Rattus norvegicus Asb7 (Ankyrin repeat and SOCS box-containing 7)

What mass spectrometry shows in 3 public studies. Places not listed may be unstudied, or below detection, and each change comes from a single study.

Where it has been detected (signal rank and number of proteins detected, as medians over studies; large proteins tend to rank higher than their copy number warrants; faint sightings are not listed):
• INS-1 cells: #1600 of 5000 (1 study)
• bone marrow mesenchymal stromal cells: #2400 of 7300 (1 study)
• INS-1E cells: #6500 of 10000 (1 study)

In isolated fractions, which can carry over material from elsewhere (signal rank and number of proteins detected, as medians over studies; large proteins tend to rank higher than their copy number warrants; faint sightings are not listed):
• INS-1E cells, nucleus: #2000 of 9300 (1 study)

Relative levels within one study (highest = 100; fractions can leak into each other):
• fractions of INS-1E cells: nucleus 100, membranes 12, whole 9, cytoplasm 4

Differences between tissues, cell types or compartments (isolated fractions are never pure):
• nucleus vs total lysate — Rattus norvegicus INS-1E cells — 10-fold higher (n=3)